## TG 22:6_40:6

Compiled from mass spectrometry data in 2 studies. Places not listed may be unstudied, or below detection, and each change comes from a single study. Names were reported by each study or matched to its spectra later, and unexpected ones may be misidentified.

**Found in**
- liver (Mus musculus)	1 study
- liver tumor (Mus musculus)	1 study

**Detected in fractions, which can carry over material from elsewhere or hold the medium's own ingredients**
- SH-SY5Y cells, endolysosomes (Homo sapiens)	1 study

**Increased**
- high fat diet vs control diet, both PBS injected — liver of adult male C57BL/6N mice — 10x (n=4)
- tumor vs adjacent liver, high fat diet with diethylnitrosamine — hepatocellular carcinoma tumor tissue of adult male C57BL/6N mice vs liver of adult male C57BL/6N mice — 4.3x (n=4)